# zgc:92380, Zgc:92380 in Danio rerio

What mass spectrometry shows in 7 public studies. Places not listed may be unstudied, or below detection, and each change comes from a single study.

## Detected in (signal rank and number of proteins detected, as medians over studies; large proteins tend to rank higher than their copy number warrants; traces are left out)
* larval trunk  no. 830 of 5700 (1 study)
* sperm  no. 820 of 4700 (1 study)
* embryo  no. 1200 of 4600 (2 studies, 770 to 1600)
* larva  no. 1400 of 6000 (1 study)
* endothelial cells  no. 800 of 2000 (1 study)
* eye  no. 1500 of 2700 (1 study)

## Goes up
* whole eyes of adult zebrafish; bbs1 knockout vs wild type: 5.3x (n=4)